Saccharomyces cerevisiae UGA4, GABA-specific permease [P32837]

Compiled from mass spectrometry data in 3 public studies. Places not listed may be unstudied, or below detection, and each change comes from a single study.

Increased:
• Saccharomyces cerevisiae W303-derived yeast cells; atg13 deletion vs wild type, both under nitrogen starvation: 1.9× (n=3)
• Saccharomyces cerevisiae W303-derived yeast cells; atg13 pho81 double deletion vs wild type, both under nitrogen starvation: 2× (n=3)

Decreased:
• Saccharomyces cerevisiae BY4741 yeast cells; spe1 deletion vs wild type, both under 6 h nitrogen starvation: 2.3× (n=4)

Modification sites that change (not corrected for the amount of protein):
• S54 phosphorylation (P32837): Saccharomyces cerevisiae cells grown in synthetic dextrose complete medium; npr1 deletion vs wild type, both treated with rapamycin for 1 h: 12× lower (n=3)
• T19 phosphorylation (P32837): Saccharomyces cerevisiae cells grown in synthetic dextrose complete medium; rim15 deletion vs wild type, both treated with rapamycin for 1 h: 3.6× lower (n=3)
• T19 phosphorylation (P32837): Saccharomyces cerevisiae cells grown in synthetic dextrose complete medium; rapamycin for 1 h vs untreated, in npr1 deletion cells: 33× higher (n=3)